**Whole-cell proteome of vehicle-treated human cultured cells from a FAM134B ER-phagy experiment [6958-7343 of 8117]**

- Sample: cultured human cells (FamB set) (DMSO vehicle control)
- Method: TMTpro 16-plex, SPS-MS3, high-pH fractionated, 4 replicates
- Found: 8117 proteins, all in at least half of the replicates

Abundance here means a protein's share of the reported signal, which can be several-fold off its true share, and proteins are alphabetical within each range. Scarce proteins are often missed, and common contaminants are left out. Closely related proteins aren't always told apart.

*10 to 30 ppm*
- ATP-binding cassette sub-family D member 1 (ABCD1)
- APC membrane recruitment protein 1 (AMER1)
- Sarcoplasmic/endoplasmic reticulum calcium ATPase regulator ARLN (ARLN)
- Centromere protein O (CENPO)
- CCR4-NOT transcription complex subunit 4 (CNOT4)
- DDB1- and CUL4-associated factor 4 (DCAF4)
- Probable ATP-dependent RNA helicase DDX59 (DDX59)
- Dual specificity protein phosphatase 14 (DUSP14)
- ER degradation-enhancing alpha-mannosidase-like protein 1 (EDEM1)
- Ectonucleoside triphosphate diphosphohydrolase 6 (ENTPD6)
- Constitutive coactivator of PPAR-gamma-like protein 2 (FAM120C)
- Protein FAM200C (FAM200C)
- E3 ubiquitin-protein ligase FANCL (FANCL)
- Non-lysosomal glucosylceramidase (GBA2)
- Inositol polyphosphate-4-phosphatase type I A (INPP4A)
- Inositol polyphosphate 4-phosphatase type II (INPP4B)
- BTB/POZ domain-containing protein KCTD14 (KCTD14)
- Magnesium transporter MRS2 homolog, mitochondrial (MRS2)
- NADH-ubiquinone oxidoreductase chain 1 (MT-ND1)
- N-alpha-acetyltransferase 20 (NAA20)
- PAN2-PAN3 deadenylation complex subunit PAN3 (PAN3)
- Protocadherin-7 (PCDH7)
- 1-phosphatidylinositol 3-phosphate 5-kinase (PIKFYVE)
- Protein O-linked-mannose beta-1,4-N-acetylglucosaminyltransferase 2 (POMGNT2)
- Ras-related protein Rab-27B (RAB27B)
- Ras-related protein Rap-2c (RAP2C)
- RCC1 and BTB domain-containing protein 1 (RCBTB1)
- Serine/threonine-protein kinase RIO1 (RIOK1)
- E3 ubiquitin-protein ligase RNF34 (RNF34)
- SH3 domain-binding protein 5 (SH3BP5)
- GDP-fucose transporter 1 (SLC35C1)
- Sp110 nuclear body protein (SP110)
- Transmembrane emp24 domain-containing protein 3 (TMED3)
- Zinc finger and BTB domain-containing protein 43 (ZBTB43)
- Zinc finger CCHC domain-containing protein 14 (ZCCHC14)
- Palmitoyltransferase ZDHHC7 (ZDHHC7)

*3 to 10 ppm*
- Phosphatidylcholine translocator ABCB4 (ABCB4)
- Mitochondrial potassium channel ATP-binding subunit (ABCB8)
- Costars family protein ABRACL (ABRACL)
- Disintegrin and metalloproteinase domain-containing protein 15 (ADAM15)
- Adipocyte enhancer-binding protein 1 (AEBP1)
- Actin filament-associated protein 1-like 1 (AFAP1L1)
- Arf-GAP with GTPase, ANK repeat and PH domain-containing protein 3 (AGAP3)
- Arf-GAP domain and FG repeat-containing protein 2 (AGFG2)
- Aldo-keto reductase family 1 member C3 (AKR1C3)
- Archaemetzincin-2 (AMZ2)
- Protein angel homolog 2 (ANGEL2)
- Ankyrin repeat domain-containing protein 18A (ANKRD18A)
- Brefeldin A-inhibited guanine nucleotide-exchange protein 3 (ARFGEF3)
- Rho GTPase-activating protein 11A (ARHGAP11A)
- Rho GTPase-activating protein 26 (ARHGAP26)
- Rho GTPase-activating protein 28 (ARHGAP28)
- Rho GTPase-activating protein 31 (ARHGAP31)
- ADP-ribosylation factor-like protein 10 (ARL10)
- ARL14 effector protein (ARL14EP)
- Arpin (ARPIN)
- Arrestin-C (ARR3)
- Arrestin domain-containing protein 1 (ARRDC1)
- Ankyrin repeat and SOCS box protein 13 (ASB13)
- Asparagine synthetase domain-containing protein 1 (ASNSD1)
- Ataxin-7 (ATXN7)
- Cell death regulator Aven (AVEN)
- 5-azacytidine-induced protein 2 (AZI2)
- Beta-1,3-galactosyltransferase 6 (B3GALT6)
- Beta-1,4-galactosyltransferase 7 (B4GALT7)
- BPTF-associated chromatin complex component 1 (BACC1)
- BET1-like protein (BET1L)
- Class E basic helix-loop-helix protein 40 (BHLHE40)
- Protein bicaudal C homolog 1 (BICC1)
- Biogenesis of lysosome-related organelles complex 1 subunit 3 (BLOC1S3)
- Bridge-like lipid transfer protein family member 3A (BLTP3A)
- Basic helix-loop-helix ARNT-like protein 1 (BMAL1)
- Bone morphogenetic protein receptor type-2 (BMPR2)
- Bromodomain-containing protein 9 (BRD9)
- Butyrophilin subfamily 2 member A1 (BTN2A1)
- Uncharacterized protein C8orf76 (C8orf76)
- Guided entry of tail-anchored proteins factor CAMLG (CAMLG)
- Caspase recruitment domain-containing protein 8 (CARD8)
- Coiled-coil domain-containing protein 18 (CCDC18)
- CCN family member 3 (CCN3)
- CD82 antigen (CD82)
- CD99 antigen (CD99)
- Cell division cycle-associated 7-like protein (CDCA7L)
- Cysteine-rich DPF motif domain-containing protein 1 (CDPF1)
- Centrosomal protein of 57 kDa (CEP57)
- Carboxylesterase 3 (CES3)
- Charged multivesicular body protein 4c (CHMP4C)
- Chloride intracellular channel protein 5 (CLIC5)
- Centrobin (CNTROB)
- Cytochrome c oxidase assembly factor 5 (COA5)
- Cytochrome c oxidase subunit 7A2, mitochondrial (COX7A2)
- Cytoplasmic polyadenylation element-binding protein 4 (CPEB4)
- Death domain-containing protein CRADD (CRADD)
- Protein cereblon (CRBN)
- CUB and sushi domain-containing protein 1 (CSMD1)
- Casein kinase I isoform gamma-2 (CSNK1G2)
- cTAGE family member 15 (CTAGE15)
- Catenin alpha-2 (CTNNA2)
- Beta-catenin-interacting protein 1 (CTNNBIP1)
- CUE domain-containing protein 1 (CUEDC1)
- Cysteine-rich and transmembrane domain-containing protein 1 (CYSTM1)
- Cytohesin-interacting protein (CYTIP)
- DDB1- and CUL4-associated factor 12-like protein 1 (DCAF12L1)
- Probable ATP-dependent RNA helicase DDX60 (DDX60)
- Sphingolipid delta(4)-desaturase DES1 (DEGS1)
- Protein DENND6A (DENND6A)
- GATOR1 complex protein DEPDC5 (DEPDC5)
- Derlin-2 (DERL2)
- GTP-binding protein Di-Ras1 (DIRAS1)
- Dynamin-3 (DNM3)
- Zinc finger protein neuro-d4 (DPF1)
- tRNA-uridine aminocarboxypropyltransferase 1 (DTWD1)
- ER degradation-enhancing alpha-mannosidase-like protein 3 (EDEM3)
- Eukaryotic elongation factor 2 kinase (EEF2K)
- ER membrane protein complex subunit 6 (EMC6)
- Echinoderm microtubule-associated protein-like 2 (EML2)
- Ectonucleotide pyrophosphatase/phosphodiesterase family member 5 (ENPP5)
- Ectonucleoside triphosphate diphosphohydrolase 4 (ENTPD4)
- Band 4.1-like protein 4A (EPB41L4A)
- 40-kDa huntingtin-associated protein (F8A1)
- Oxaloacetate tautomerase FAHD2B, mitochondrial (FAHD2B)
- Fas apoptotic inhibitory molecule 1 (FAIM)
- Protein FAM171A2 (FAM171A2)
- Leucine repeat adapter protein 25 (FAM89B)
- Fanconi anemia group E protein (FANCE)
- F-box/LRR-repeat protein 12 (FBXL12)
- F-box only protein 31 (FBXO31)
- F-box/SPRY domain-containing protein 1 (FBXO45)
- F-BAR domain only protein 1 (FCHO1)
- F-BAR and double SH3 domains protein 1 (FCHSD1)
- Ferredoxin-2, mitochondrial (FDX2)
- Fasciculation and elongation protein zeta-2 (FEZ2)
- Fibroblast growth factor receptor 4 (FGFR4)
- Ribitol 5-phosphate transferase FKRP (FKRP)
- Leucine-rich repeat transmembrane protein FLRT2 (FLRT2)
- Folate receptor alpha (FOLR1)
- Forkhead box protein P1 (FOXP1)
- Frizzled-1 (FZD1)
- GRB2-associated-binding protein 1 (GAB1)
- Polypeptide N-acetylgalactosaminyltransferase 10 (GALNT10)
- Glycerophosphodiester phosphodiesterase 1 (GDE1)
- Guided entry of tail-anchored proteins factor 1 (GET1)
- Gap junction gamma-1 protein (GJC1)
- Transcriptional activator GLI3 (GLI3)
- Glia maturation factor gamma (GMFG)
- N-acetylglucosamine-1-phosphotransferase subunits alpha/beta (GNPTAB)
- GPN-loop GTPase 2 (GPN2)
- Protein GPR108 (GPR108)
- Glutathione S-transferase theta-1 (GSTT1)
- 5-taurinomethyluridine-[tRNA] synthase subunit GTPB3, mitochondrial (GTPBP3)
- Hyaluronan and proteoglycan link protein 1 (HAPLN1)
- Protein HEXIM2 (HEXIM2)
- Homologous recombination OB-fold protein (HROB)
- Heat shock 70 kDa protein 1-like (HSPA1L)
- Intercellular adhesion molecule 1 (ICAM1)
- Interferon gamma receptor 1 (IFNGR1)
- Intraflagellar transport protein 43 homolog (IFT43)
- Intraflagellar transport protein 46 homolog (IFT46)
- Immunoglobulin superfamily member 1 (IGSF1)
- INO80 complex subunit B (INO80B)
- Type II inositol 1,4,5-trisphosphate 5-phosphatase (INPP5B)
- Insulin receptor (INSR)
- Inositol-pentakisphosphate 2-kinase (IPPK)
- Interferon regulatory factor 9 (IRF9)
- Integrin beta-8 (ITGB8)
- Jerky protein homolog-like (JRKL)
- Potassium voltage-gated channel subfamily KQT member 3 (KCNQ3)
- BTB/POZ domain-containing protein KCTD5 (KCTD5)
- Kinesin-like protein KIF13A (KIF13A)
- Krueppel-like factor 16 (KLF16)
- Kelch-like protein 25 (KLHL25)
- Kelch-like protein 42 (KLHL42)
- Inactive histone-lysine N-methyltransferase 2E (KMT2E)
- N-lysine methyltransferase KMT5A (KMT5A)
- Importin subunit alpha-6 (KPNA5)
- KICSTOR complex protein kaptin (KPTN)
- Lysosomal-associated transmembrane protein 4A (LAPTM4A)
- Linker for activation of T-cells family member 2 (LAT2)
- Leptin receptor gene-related protein (LEPROT)
- Hormone-sensitive lipase (LIPE)
- LIX1-like protein (LIX1L)
- Leucine-rich repeat and calponin homology domain-containing protein 1 (LRCH1)
- Leucine-rich repeat protein 1 (LRR1)
- Leucine-rich repeat-containing protein 4C (LRRC4C)
- Volume-regulated anion channel subunit LRRC8B (LRRC8B)
- LYR motif-containing protein 1 (LYRM1)
- Transcription factor Maf (MAF)
- Mediator of RNA polymerase II transcription subunit 21 (MED21)
- Mediator of RNA polymerase II transcription subunit 31 (MED31)
- RNA-binding protein MEX3A (MEX3A)
- Malignant fibrous histiocytoma-amplified sequence 1 (MFHAS1)
- MHC class I polypeptide-related sequence A (MICA)
- Mitochondrial dynamics protein MID49 (MIEF2)
- Microphthalmia-associated transcription factor (MITF)
- Protein AF-17 (MLLT6)
- Max-binding protein MNT (MNT)
- NADH-ubiquinone oxidoreductase chain 4 (MT-ND4)
- Peptide chain release factor 1, mitochondrial (MTRF1)
- Unconventional myosin-VIIb (MYO7B)
- N-alpha-acetyltransferase 16, NatA auxiliary subunit (NAA16)
- N-acetylated-alpha-linked acidic dipeptidase 2 (NAALAD2)
- Nucleosome assembly protein 1-like 3 (NAP1L3)
- Probable N-acetyltransferase 14 (NAT14)
- Nck-associated protein 5-like (NCKAP5L)
- Neogenin (NEO1)
- Endoplasmic reticulum membrane sensor NFE2L1 (NFE2L1)
- Actin remodeling regulator NHS (NHS)
- Nucleoside diphosphate kinase 3 (NME3)
- Noggin (NOG)
- BOS complex subunit NOMO2 (NOMO2)
- RNA-binding protein Nova-1 (NOVA1)
- Nuclear receptor 2C2-associated protein (NR2C2AP)
- Nurim (NRM)
- tRNA (cytosine(34)-C(5))-methyltransferase, mitochondrial (NSUN3)
- Protein N-terminal asparagine amidohydrolase (NTAN1)
- Diphosphoinositol polyphosphate phosphohydrolase 3-alpha (NUDT10)
- Diphosphoinositol polyphosphate phosphohydrolase 2 (NUDT4)
- Nucleoside diphosphate-linked moiety X motif 6 (NUDT6)
- 2'-5'-oligoadenylate synthase-like protein (OASL)
- ORC ubiquitin ligase 1 (OBI1)
- Optic atrophy 3 protein (OPA3)
- Oligophrenin-1 (OPHN1)
- Protein orai-2 (ORAI2)
- Protocadherin gamma-C3 (PCDHGC3)
- Polycomb group RING finger protein 2 (PCGF2)
- Pecanex-like protein 1 (PCNX1)
- [Pyruvate dehydrogenase [acetyl-transferring]]-phosphatase 2, mitochondrial (PDP2)
- Protein PET117 homolog, mitochondrial (PET117)
- Peroxisomal membrane protein PEX16 (PEX16)
- Polyhomeotic-like protein 3 (PHC3)
- PHD finger protein 19 (PHF19)
- Pleckstrin homology-like domain family B member 3 (PHLDB3)
- GPI ethanolamine phosphate transferase 1 (PIGN)
- Phosphatidylinositol 4,5-bisphosphate 3-kinase catalytic subunit beta isoform (PIK3CB)
- Pleckstrin homology domain-containing family A member 1 (PLEKHA1)
- DNA-directed RNA polymerase I subunit RPA12 (POLR1H)
- Ribonuclease P/MRP protein subunit POP5 (POP5)
- Protein phosphatase 1E (PPM1E)
- Protein phosphatase 1L (PPM1L)
- Protein phosphatase 1 regulatory subunit 14C (PPP1R14C)
- Serine/threonine-protein phosphatase 2A 55 kDa regulatory subunit B delta isoform (PPP2R2D)
- Lysosomal thioesterase PPT2 (PPT2)
- Histone-lysine N-methyltransferase PRDM16 (PRDM16)
- 5'-AMP-activated protein kinase catalytic subunit alpha-2 (PRKAA2)
- Proline-rich protein 5 (PRR5)
- PH and SEC7 domain-containing protein 3 (PSD3)
- Proline/serine-rich coiled-coil protein 1 (PSRC1)
- Prostate tumor-overexpressed gene 1 protein (PTOV1)
- Tyrosine-protein phosphatase non-receptor type 9 (PTPN9)
- Receptor-type tyrosine-protein phosphatase alpha (PTPRA)
- Pituitary tumor-transforming gene 1 protein-interacting protein (PTTG1IP)
- tRNA pseudouridine synthase Pus10 (PUS10)
- Protein preY, mitochondrial (PYURF)
- Ras-related protein Rab-39B (RAB39B)
- Ras-related protein Rab-4A (RAB4A)
- Ras-related protein Rab-7b (RAB7B)
- Ras-related C3 botulinum toxin substrate 2 (RAC2)
- Rap1 GTPase-activating protein 2 (RAP1GAP2)
- Rap guanine nucleotide exchange factor 2 (RAPGEF2)
- RasGAP-activating-like protein 1 (RASAL1)
- Ribonucleoprotein PTB-binding 2 (RAVER2)
- Retinoblastoma-like protein 2 (RBL2)
- RNA-binding protein 41 (RBM41)
- Receptor expression-enhancing protein 6 (REEP6)
- DNA-binding protein RFX2 (RFX2)
- E3 ubiquitin-protein ligase RNF13 (RNF13)
- E3 ubiquitin-protein ligase RNF170 (RNF170)
- Protein rogdi homolog (ROGDI)
- Tyrosine-protein kinase transmembrane receptor ROR2 (ROR2)
- Protein fantom (RPGRIP1L)
- Ribosomal protein eS27-like (RPS27L)
- RNA polymerase I-specific transcription initiation factor RRN3 (RRN3)
- S-arrestin (SAG)
- Sal-like protein 2 (SALL2)
- Histone deacetylase complex subunit SAP30L (SAP30L)
- Sarcosine dehydrogenase, mitochondrial (SARDH)
- SAM and SH3 domain-containing protein 1 (SASH1)
- Selenocysteine insertion sequence-binding protein 2-like (SECISBP2L)
- Glia-derived nexin (SERPINE2)
- N-lysine methyltransferase SETD6 (SETD6)
- Vesicle transport protein SFT2B (SFT2D2)
- Vesicle transport protein SFT2C (SFT2D3)
- Phosphatidylcholine:ceramide cholinephosphotransferase 2 (SGMS2)
- SH3 domain-containing protein 19 (SH3D19)
- Sharpin (SHARPIN)
- SH2 domain-containing adapter protein B (SHB)
- Protein Shroom2 (SHROOM2)
- Protein Shroom3 (SHROOM3)
- Serine/threonine-protein kinase SIK2 (SIK2)
- NAD-dependent protein deacetylase sirtuin-2 (SIRT2)
- Solute carrier family 25 member 36 (SLC25A36)
- Mitochondrial nicotinamide adenine dinucleotide transporter SLC25A51 (SLC25A51)
- Zinc transporter 6 (SLC30A6)
- Solute carrier family 35 member E1 (SLC35E1)
- Neutral amino acid transporter 9 (SLC38A9)
- Proton-coupled folate transporter (SLC46A1)
- Heme transporter HRG1 (SLC48A1)
- Sodium/hydrogen exchanger 1 (SLC9A1)
- Sodium/hydrogen exchanger 6 (SLC9A6)
- Small integral membrane protein 13 (SMIM13)
- Small integral membrane protein 15 (SMIM15)
- Sphingomyelin phosphodiesterase (SMPD1)
- Sphingomyelin phosphodiesterase 2 (SMPD2)
- Gamma-synuclein (SNCG)
- U11/U12 small nuclear ribonucleoprotein 35 kDa protein (SNRNP35)
- Sorting nexin-33 (SNX33)
- Spermatogenesis-associated protein 33 (SPATA33)
- Sprouty-related, EVH1 domain-containing protein 2 (SPRED2)
- Calcium-responsive transactivator (SS18L1)
- Single-stranded DNA-binding protein 4 (SSBP4)
- Afadin- and alpha-actinin-binding protein (SSX2IP)
- Sulfite oxidase, mitochondrial (SUOX)
- Transcription factor SPT20 homolog (SUPT20H)
- Nesprin-3 (SYNE3)
- Synaptogyrin-3 (SYNGR3)
- Synaptotagmin-1 (SYT1)
- Synaptotagmin-like protein 1 (SYTL1)
- Transcription initiation factor TFIID subunit 11 (TAF11)
- TATA box-binding protein-associated factor RNA polymerase I subunit D (TAF1D)
- TBC1 domain family member 25 (TBC1D25)
- Transcription elongation factor A protein-like 5 (TCEAL5)
- Transcription factor 4 (TCF4)
- Tubulin epsilon and delta complex protein 1 (TEDC1)
- Transforming growth factor beta-1-induced transcript 1 protein (TGFB1I1)
- Transforming growth factor-beta receptor-associated protein 1 (TGFBRAP1)
- Rho guanine nucleotide exchange factor TIAM1 (TIAM1)
- Transmembrane protein 104 (TMEM104)
- Transmembrane protein 131-like (TMEM131L)
- Transmembrane protein 134 (TMEM134)
- Transmembrane protein 135 (TMEM135)
- Transmembrane protein 181 (TMEM181)
- Transmembrane protein 186 (TMEM186)
- Transmembrane protein 59 (TMEM59)
- DGAT1/2-independent enzyme synthesizing storage lipids (TMEM68)
- Transmembrane protein with metallophosphoesterase domain (TMPPE)
- Thiol S-methyltransferase TMT1A (TMT1A)
- Transmembrane and ubiquitin-like domain-containing protein 1 (TMUB1)
- Transmembrane and ubiquitin-like domain-containing protein 2 (TMUB2)
- Tumor necrosis factor alpha-induced protein 8-like protein 1 (TNFAIP8L1)
- Mitochondrial import receptor subunit TOM40B (TOMM40L)
- Torsin-4A (TOR4A)
- Tumor protein D53 (TPD52L1)
- Tumor protein p63-regulated gene 1-like protein (TPRG1L)
- Trafficking protein particle complex subunit 1 (TRAPPC1)
- tRNA (cytosine(38)-C(5))-methyltransferase (TRDMT1)
- E3 ubiquitin-protein ligase TRIM13 (TRIM13)
- Tripartite motif-containing protein 44 (TRIM44)
- tRNA (uracil-5-)-methyltransferase homolog B (TRMT2B)
- TSC22 domain family protein 1 (TSC22D1)
- Tetraspanin-5 (TSPAN5)
- Testis-specific Y-encoded-like protein 2 (TSPYL2)
- Tetratricopeptide repeat protein 33 (TTC33)
- Titin (TTN)
- Tumor suppressor candidate gene 1 protein (TUSC1)
- Thioredoxin domain-containing protein 15 (TXNDC15)
- Tyrosine-protein kinase receptor TYRO3 (TYRO3)
- Peroxisomal leader peptide-processing protease (TYSND1)
- UL16-binding protein 3 (ULBP3)
- Uracil-DNA glycosylase (UNG)
- Uracil phosphoribosyltransferase homolog (UPRT)
- Ubiquinol-cytochrome c reductase complex assembly factor 4 (UQCC4)
- Vesicle-associated membrane protein 4 (VAMP4)
- Actin-binding protein WASF3 (WASF3)
- WD repeat domain phosphoinositide-interacting protein 4 (WDR45)
- Protein Wnt-5a (WNT5A)
- X antigen family member 1 (XAGE1A)
- DNA repair protein complementing XP-A cells (XPA)
- DNA repair protein XRCC3 (XRCC3)
- Xyloside xylosyltransferase 1 (XXYLT1)
- Zinc finger BED domain-containing protein 6 (ZBED6)
- Zinc finger and BTB domain-containing protein 25 (ZBTB25)
- Zinc finger and BTB domain-containing protein 9 (ZBTB9)
- Zinc finger protein 14 homolog (ZFP14)
- Zinc finger matrin-type protein 5 (ZMAT5)
- Zinc finger protein 134 (ZNF134)
- Zinc finger protein 184 (ZNF184)
- Zinc finger protein 253 (ZNF253)
- Zinc finger protein 417 (ZNF417)
- Zinc finger protein 573 (ZNF573)
- Zinc finger protein 597 (ZNF597)
- Zinc finger protein 703 (ZNF703)
- Zinc finger protein 829 (ZNF829)
- Zinc finger and SCAN domain-containing protein 18 (ZSCAN18)
- Zinc finger and SCAN domain-containing protein 31 (ZSCAN31)
- Zinc finger SWIM domain-containing protein 8 (ZSWIM8)
- Zinc finger protein ZXDC (ZXDC)